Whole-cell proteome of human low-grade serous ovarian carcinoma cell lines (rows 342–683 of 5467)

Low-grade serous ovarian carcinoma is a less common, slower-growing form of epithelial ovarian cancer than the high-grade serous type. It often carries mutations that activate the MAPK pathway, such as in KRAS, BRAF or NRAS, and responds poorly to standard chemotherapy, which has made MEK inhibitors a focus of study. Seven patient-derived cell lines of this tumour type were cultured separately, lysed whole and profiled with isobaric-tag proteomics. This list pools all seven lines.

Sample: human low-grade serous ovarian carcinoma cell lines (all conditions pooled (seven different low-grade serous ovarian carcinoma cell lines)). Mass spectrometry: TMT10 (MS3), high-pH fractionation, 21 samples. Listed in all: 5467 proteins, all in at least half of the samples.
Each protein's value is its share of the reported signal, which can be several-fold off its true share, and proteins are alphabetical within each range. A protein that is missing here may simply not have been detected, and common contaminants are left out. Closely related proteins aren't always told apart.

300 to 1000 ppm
ABCE1 (ATP-binding cassette sub-family E member 1); ACAT1 (Acetyl-CoA acetyltransferase, mitochondrial); ACTR1A (Alpha-centractin); ACTR3 (Actin-related protein 3); ADAR (Double-stranded RNA-specific adenosine deaminase); ADK (Adenosine kinase); AHSA1 (Activator of 90 kDa heat shock protein ATPase homolog 1); AIMP1 (Aminoacyl tRNA synthase complex-interacting multifunctional protein 1); AK1 (Adenylate kinase isoenzyme 1); AK2 (Adenylate kinase 2, mitochondrial); AK3 (GTP:AMP phosphotransferase AK3, mitochondrial).
ALCAM (CD166 antigen); ALDH1B1 (Aldehyde dehydrogenase X, mitochondrial); ALDH7A1 (Alpha-aminoadipic semialdehyde dehydrogenase); ANXA4 (Annexin A4); AP2B1 (AP-2 complex subunit beta); AP2M1 (AP-2 complex subunit mu); APEX1 (DNA repair nuclease/redox regulator APEX1); API5 (Apoptosis inhibitor 5); ARCN1 (Coatomer subunit delta); ARHGDIA (Rho GDP-dissociation inhibitor 1); ARHGDIB (Rho GDP-dissociation inhibitor 2).
ARPC2 (Actin-related protein 2/3 complex subunit 2); ARPC3 (Actin-related protein 2/3 complex subunit 3); ARPC5 (Actin-related protein 2/3 complex subunit 5); ASAH1 (Acid ceramidase); ASNS (Asparagine synthetase [glutamine-hydrolyzing]); ASPH (Aspartyl/asparaginyl beta-hydroxylase); ASS1 (Argininosuccinate synthase); ATOX1 (Copper transport protein ATOX1); ATP1B1 (Sodium/potassium-transporting ATPase subunit beta-1); ATP5F1C (ATP synthase F(1) complex subunit gamma, mitochondrial); ATP5MG (ATP synthase F(0) complex subunit g, mitochondrial).
ATP5PD (ATP synthase peripheral stalk subunit d, mitochondrial); ATP6V1A (V-type proton ATPase catalytic subunit A); ATP6V1B2 (V-type proton ATPase subunit B, brain isoform); BAIAP2 (BAR/IMD domain-containing adapter protein 2); BANF1 (Barrier-to-autointegration factor); BASP1 (Brain acid soluble protein 1); BCAP31 (B-cell receptor-associated protein 31); BCLAF1 (Bcl-2-associated transcription factor 1); BTF3 (Transcription factor BTF3); CACYBP (Calcyclin-binding protein); CALM1 (Calmodulin).
CALU (Calumenin); CAND1 (Cullin-associated NEDD8-dissociated protein 1); CAPG (Macrophage-capping protein); CAPN1 (Calpain-1 catalytic subunit); CAPZB (F-actin-capping protein subunit beta); CAST (Calpastatin); CCAR2 (Cell cycle and apoptosis regulator protein 2); CD2AP (CD2-associated protein); CD59 (CD59 glycoprotein); CDC37 (Hsp90 co-chaperone Cdc37); CDC42 (Cell division control protein 42 homolog).
CHD4 (Chromodomain-helicase-DNA-binding protein 4); CKAP5 (Cytoskeleton-associated protein 5); CLIP1 (CAP-Gly domain-containing linker protein 1); CLTA (Clathrin light chain A); CMPK1 (UMP-CMP kinase); CNBP (CCHC-type zinc finger nucleic acid binding protein); CNDP2 (Cytosolic non-specific dipeptidase); CNN3 (Calponin-3); CNP (2',3'-cyclic-nucleotide 3'-phosphodiesterase); COPG1 (Coatomer subunit gamma-1); CORO1B (Coronin-1B).
COX17 (Cytochrome c oxidase copper chaperone); COX4I1 (Cytochrome c oxidase subunit 4 isoform 1, mitochondrial); COX5B (Cytochrome c oxidase subunit 5B, mitochondrial); CRYAB (Alpha-crystallin B chain); CS (Citrate synthase, mitochondrial); CSDE1 (Cold shock domain-containing protein E1); CSRP1 (Cysteine and glycine-rich protein 1); CSTB (Cystatin-B); CTSA (Lysosomal protective protein); DARS1 (Aspartate--tRNA ligase, cytoplasmic); DBI (Acyl-CoA-binding protein).
DBN1 (Drebrin); DBNL (Drebrin-like protein); DCTN1 (Dynactin subunit 1); DCTN2 (Dynactin subunit 2); DDX1 (ATP-dependent RNA helicase DDX1); DDX17 (Probable ATP-dependent RNA helicase DDX17); DDX39B (Spliceosome RNA helicase DDX39B); DDX3X (ATP-dependent RNA helicase DDX3X); DDX46 (Probable ATP-dependent RNA helicase DDX46); DEK (Protein DEK); DHX15 (ATP-dependent RNA helicase DHX15).
DIAPH1 (Protein diaphanous homolog 1); DNAJB1 (DnaJ homolog subfamily B member 1); DNM1L (Dynamin-1-like protein); DNM2 (Dynamin-2); DPYSL2 (Dihydropyrimidinase-related protein 2); ECH1 (Delta(3,5)-Delta(2,4)-dienoyl-CoA isomerase, mitochondrial); EEA1 (Early endosome antigen 1); EEF1A2 (Elongation factor 1-alpha 2); EFHD2 (EF-hand domain-containing protein D2); EIF2S2 (Eukaryotic translation initiation factor 2 subunit 2); EIF2S3 (Eukaryotic translation initiation factor 2 subunit 3).
EIF3A (Eukaryotic translation initiation factor 3 subunit A); EIF3CL (Eukaryotic translation initiation factor 3 subunit C-like protein); EIF3H (Eukaryotic translation initiation factor 3 subunit H); EIF4B (Eukaryotic translation initiation factor 4B); EIF4G2 (Eukaryotic translation initiation factor 4 gamma 2); EIF5 (Eukaryotic translation initiation factor 5); EIF5B (Eukaryotic translation initiation factor 5B); ELAVL1 (ELAV-like protein 1); EPCAM (Epithelial cell adhesion molecule); EPPK1 (Epiplakin); ERO1A (ERO1-like protein alpha).
ESD (S-formylglutathione hydrolase); EVPL (Envoplakin); FABP5 (Fatty acid-binding protein 5); FARSB (Phenylalanine--tRNA ligase beta subunit); FAU (Ubiquitin-like FUBI-ribosomal protein eS30 fusion protein); FBL (rRNA 2'-O-methyltransferase fibrillarin); FKBP3 (Peptidyl-prolyl cis-trans isomerase FKBP3); FLII (Protein flightless-1 homolog); FN1 (Fibronectin); FUBP1 (Far upstream element-binding protein 1); FUS (RNA-binding protein FUS).
G6PD (Glucose-6-phosphate 1-dehydrogenase); GART (Trifunctional purine biosynthetic protein adenosine-3); GCN1 (Stalled ribosome sensor GCN1); GLO1 (Lactoylglutathione lyase); GLOD4 (Glyoxalase domain-containing protein 4); GLRX3 (Glutaredoxin-3); GLS (Glutaminase kidney isoform, mitochondrial); GMPS (GMP synthase [glutamine-hydrolyzing]); GNAI2 (Guanine nucleotide-binding protein G(i) subunit alpha-2); GNS (N-acetylglucosamine-6-sulfatase); GPD2 (Glycerol-3-phosphate dehydrogenase, mitochondrial).
GPX1 (Glutathione peroxidase 1); GSR (Glutathione reductase, mitochondrial); GTF2I (General transcription factor II-I); H1-0 (Histone H1.0); H1-10 (Histone H1.10); H2AZ1 (Histone H2A.Z); HADH (Hydroxyacyl-coenzyme A dehydrogenase, mitochondrial); HCFC1 (Host cell factor 1); HDGF (Hepatoma-derived growth factor); HEXB (Beta-hexosaminidase subunit beta); HINT1 (Adenosine 5'-monophosphoramidase HINT1).
HMGB2 (High mobility group protein B2); HNRNPF (Heterogeneous nuclear ribonucleoprotein F); HNRNPR (Heterogeneous nuclear ribonucleoprotein R); HNRNPUL1 (Heterogeneous nuclear ribonucleoprotein U-like protein 1); HSD17B10 (3-hydroxyacyl-CoA dehydrogenase type-2); HSD17B4 (Peroxisomal multifunctional enzyme type 2); HUWE1 (E3 ubiquitin-protein ligase HUWE1); IDH1 (Isocitrate dehydrogenase [NADP] cytoplasmic); IFI16 (Gamma-interferon-inducible protein 16); IGF2BP2 (Insulin-like growth factor 2 mRNA-binding protein 2); IGF2R (Cation-independent mannose-6-phosphate receptor).
IL4I1 (L-amino-acid oxidase); ILK (Scaffold protein ILK); IMPDH2 (Inosine-5'-monophosphate dehydrogenase 2); ITGA2 (Integrin alpha-2); ITGA3 (Integrin alpha-3); ITGAV (Integrin alpha-V); JUP (Junction plakoglobin); KARS1 (Lysine--tRNA ligase); KIF5B (Kinesin-1 heavy chain); KPNB1 (Importin subunit beta-1); LAP3 (Cytosol aminopeptidase).
LARP1 (La-related protein 1); LARS1 (Leucine--tRNA ligase, cytoplasmic); LCN2 (Neutrophil gelatinase-associated lipocalin); LPP (Lipoma-preferred partner); LTA4H (Leukotriene A-4 hydrolase); MACF1 (Microtubule-actin cross-linking factor 1, isoforms 1/2/3/4/5); MAT2A (S-adenosylmethionine synthase isoform type-2); MRPL12 (Large ribosomal subunit protein bL12m); MYDGF (Myeloid-derived growth factor); MYH14 (Myosin-14); MYO1B (Unconventional myosin-Ib).
MYO1C (Unconventional myosin-Ic); MYO6 (Unconventional myosin-VI); NACA (Nascent polypeptide-associated complex subunit alpha, muscle-specific form); NANS (N-acetylneuraminate-9-phosphate synthase); NAP1L1 (Nucleosome assembly protein 1-like 1); NAP1L4 (Nucleosome assembly protein 1-like 4); NDUFS1 (NADH-ubiquinone oxidoreductase 75 kDa subunit, mitochondrial); NIPSNAP1 (Protein NipSnap homolog 1); NIT2 (Omega-amidase NIT2); NOLC1 (Nucleolar and coiled-body phosphoprotein 1); NOP56 (Nucleolar protein 56).
NOP58 (Nucleolar protein 58); NPEPPS (Puromycin-sensitive aminopeptidase); NSUN2 (RNA cytosine C(5)-methyltransferase NSUN2); NT5E (5'-nucleotidase); NUTF2 (Nuclear transport factor 2); OGDH (2-oxoglutarate dehydrogenase complex component E1); PABPC4 (Polyadenylate-binding protein 4); PACSIN2 (Protein kinase C and casein kinase substrate in neurons protein 2); PAICS (Bifunctional phosphoribosylaminoimidazole carboxylase/phosphoribosylaminoimidazole succinocarboxamide synthetase); PAK2 (Serine/threonine-protein kinase PAK 2); PALLD (Palladin).
PCBP2 (Poly(rC)-binding protein 2); PCK2 (Phosphoenolpyruvate carboxykinase [GTP], mitochondrial); PCMT1 (Protein-L-isoaspartate(D-aspartate) O-methyltransferase); PDHB (Pyruvate dehydrogenase E1 component subunit beta, mitochondrial); PDLIM5 (PDZ and LIM domain protein 5); PDLIM7 (PDZ and LIM domain protein 7); PGD (6-phosphogluconate dehydrogenase, decarboxylating); PGM1 (Phosphoglucomutase-1); PHB1 (Prohibitin 1); PITRM1 (Presequence protease, mitochondrial); PKP3 (Plakophilin-3).
PML (Protein PML); PNPT1 (Polyribonucleotide nucleotidyltransferase 1, mitochondrial); PPIF (Peptidyl-prolyl cis-trans isomerase F, mitochondrial); PPP2R1A (Serine/threonine-protein phosphatase 2A 65 kDa regulatory subunit A alpha isoform); PRDX3 (Thioredoxin-dependent peroxide reductase, mitochondrial); PRDX6 (Peroxiredoxin-6); PRKAR2A (cAMP-dependent protein kinase type II-alpha regulatory subunit); PSMA1 (Proteasome subunit alpha type-1); PSMA2 (Proteasome subunit alpha type-2); PSMA4 (Proteasome subunit alpha type-4); PSMA5 (Proteasome subunit alpha type-5).
PSMA6 (Proteasome subunit alpha type-6); PSMA7 (Proteasome subunit alpha type-7); PSMB7 (Proteasome subunit beta type-7); PSMC1 (26S proteasome regulatory subunit 4); PSMC2 (26S proteasome regulatory subunit 7); PSMC3 (26S proteasome regulatory subunit 6A); PSMC4 (26S proteasome regulatory subunit 6B); PSMC5 (26S proteasome regulatory subunit 8); PSMC6 (26S proteasome regulatory subunit 10B); PSMD1 (26S proteasome non-ATPase regulatory subunit 1); PSMD11 (26S proteasome non-ATPase regulatory subunit 11).
PSMD2 (26S proteasome non-ATPase regulatory subunit 2); PSME2 (Proteasome activator complex subunit 2); PTGES3 (Prostaglandin E synthase 3); PUF60 (Poly(U)-binding-splicing factor PUF60); PXN (Paxillin); PYGB (Glycogen phosphorylase, brain form); RAB1A (Ras-related protein Rab-1A); RAB1B (Ras-related protein Rab-1B); RAD23B (UV excision repair protein RAD23 homolog B); RAI14 (Ankycorbin); RALY (RNA-binding protein Raly).
RANBP2 (E3 SUMO-protein ligase RanBP2); RANGAP1 (Ran GTPase-activating protein 1); RAP1B (Ras-related protein Rap-1b); RBP1 (Retinol-binding protein 1); RCN1 (Reticulocalbin-1); RNH1 (Ribonuclease inhibitor); RPL11 (Large ribosomal subunit protein uL5); RPL26 (Large ribosomal subunit protein uL24); RPL30 (Large ribosomal subunit protein eL30); RPL31 (Large ribosomal subunit protein eL31); RPL36 (Large ribosomal subunit protein eL36).
RPL36AL (Ribosomal protein eL42-like); RPL37A (Large ribosomal subunit protein eL43); RPL38 (Large ribosomal subunit protein eL38); RPLP1 (Large ribosomal subunit protein P1); RPLP2 (Large ribosomal subunit protein P2); RPS10 (Small ribosomal subunit protein eS10); RPS14 (Small ribosomal subunit protein uS11); RPS15A (Small ribosomal subunit protein uS8); RPS20 (Small ribosomal subunit protein uS10); RPS24 (Small ribosomal subunit protein eS24); RPS25 (Small ribosomal subunit protein eS25).
RPS26 (Small ribosomal subunit protein eS26); RPS5 (Small ribosomal subunit protein uS7); RPS9 (Small ribosomal subunit protein uS4); RTCB (RNA-splicing ligase RtcB homolog); RTRAF (RNA transcription, translation and transport factor protein); RUVBL1 (RuvB-like 1); RUVBL2 (RuvB-like 2); S100A13 (Protein S100-A13); S100A16 (Protein S100-A16); S100A4 (Protein S100-A4); SARS1 (Serine--tRNA ligase, cytoplasmic).
SBDS (Ribosome maturation protein SBDS); SCEL (Sciellin); SDHA (Succinate dehydrogenase [ubiquinone] flavoprotein subunit, mitochondrial); SDHB (Succinate dehydrogenase [ubiquinone] iron-sulfur subunit, mitochondrial); SEC31A (Protein transport protein Sec31A); SEPTIN11 (Septin-11); SEPTIN2 (Septin-2); SERPINB1 (Leukocyte elastase inhibitor); SERPINB5 (Serpin B5); SF1 (Splicing factor 1); SF3B1 (Splicing factor 3B subunit 1).
SF3B2 (Splicing factor 3B subunit 2); SFN (14-3-3 protein sigma); SLC25A24 (Mitochondrial adenyl nucleotide antiporter SLC25A24); SLC25A3 (Solute carrier family 25 member 3); SLC3A2 (Amino acid transporter heavy chain SLC3A2); SMARCA5 (SWI/SNF-related matrix-associated actin-dependent regulator of chromatin subfamily A member 5); SMC1A (Structural maintenance of chromosomes protein 1A); SNRPB (Small nuclear ribonucleoprotein-associated proteins B and B'); SNRPD2 (Small nuclear ribonucleoprotein Sm D2); SNU13 (NHP2-like protein 1); SNX2 (Sorting nexin-2).
SNX6 (Sorting nexin-6); SRP72 (Signal recognition particle subunit SRP72); SRP9 (Signal recognition particle 9 kDa protein); SRRT (Serrate RNA effector molecule homolog); SRSF1 (Serine/arginine-rich splicing factor 1); SSBP1 (Single-stranded DNA-binding protein, mitochondrial); SSRP1 (FACT complex subunit SSRP1); STMN1 (Stathmin); STRAP (Serine-threonine kinase receptor-associated protein); SUB1 (Activated RNA polymerase II transcriptional coactivator p15); SUCLA2 (Succinate--CoA ligase [ADP-forming] subunit beta, mitochondrial).
SUPT16H (FACT complex subunit SPT16); TAF15 (TATA-binding protein-associated factor 2N); TARS1 (Threonine--tRNA ligase 1, cytoplasmic); TFRC (Transferrin receptor protein 1); THRAP3 (Thyroid hormone receptor-associated protein 3); TJP1 (Tight junction protein 1); TJP2 (Tight junction protein 2); TMPO (Lamina-associated polypeptide 2, isoform alpha); TMSB10 (Thymosin beta-10); TOMM70 (Mitochondrial import receptor subunit TOM70); TOP1 (DNA topoisomerase 1).
TPD52L2 (Tumor protein D54); TPR (Nucleoprotein TPR); TRIM25 (E3 ubiquitin/ISG15 ligase TRIM25); TUBB6 (Tubulin beta-6 chain); TXNDC5 (Thioredoxin domain-containing protein 5); TXNRD1 (Thioredoxin reductase 1, cytoplasmic); U2AF2 (Splicing factor U2AF 65 kDa subunit); UBA6 (Ubiquitin-like modifier-activating enzyme 6); UBE2L3 (Ubiquitin-conjugating enzyme E2 L3); UBE2N (Ubiquitin-conjugating enzyme E2 N); UGP2 (UTP--glucose-1-phosphate uridylyltransferase).
UPF1 (Regulator of nonsense transcripts 1); UQCRB (Cytochrome b-c1 complex subunit 7); UQCRC2 (Cytochrome b-c1 complex subunit 2, mitochondrial); USO1 (General vesicular transport factor p115); USP14 (Ubiquitin carboxyl-terminal hydrolase 14); USP5 (Ubiquitin carboxyl-terminal hydrolase 5); VAPA (Vesicle-associated membrane protein-associated protein A); VARS1 (Valine--tRNA ligase); VASP (Vasodilator-stimulated phosphoprotein); VPS4B (Vacuolar protein sorting-associated protein 4B); YWHAQ (14-3-3 protein theta).
ZNF185 (Zinc finger protein 185).